## Proteasome activator complex subunit 3 (Psme3), Rattus norvegicus

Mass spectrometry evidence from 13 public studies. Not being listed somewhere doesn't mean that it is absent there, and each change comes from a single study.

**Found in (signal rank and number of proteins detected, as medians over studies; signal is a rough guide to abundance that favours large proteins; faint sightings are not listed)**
• heart primordium [#680 of 7200 (1 study)]
• INS-1E cells [#520 of 2500 (1 study)]
• primitive heart tube [#920 of 7100 (1 study)]
• cardiomyocytes [#790 of 4000 (1 study)]
• PC12 cells [#1000 of 3700 (2 studies, 900 to 1100)]
• liver [#1800 of 4100 (2 studies, 1500 to 2100)]
• cardiomyocyte-neuron co-culture [#1500 of 2500 (1 study)]
• neurointermediate lobe of pituitary [#3200 of 7800 (1 study)]
• frontal cortex [#2800 of 4800 (1 study)]
• left atrium [#3500 of 5600 (1 study)]
• left ventricle [#3500 of 5400 (1 study)]
• right atrium [#3700 of 5700 (1 study)]
• right ventricle [#3700 of 5300 (1 study)]

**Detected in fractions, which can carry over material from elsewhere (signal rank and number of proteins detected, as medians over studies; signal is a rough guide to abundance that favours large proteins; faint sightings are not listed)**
• cultured neuronal cells, culture medium [#710 of 2900 (1 study)]

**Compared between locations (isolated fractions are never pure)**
• testis vs liver — Rattus norvegicus — 2x higher (n=3)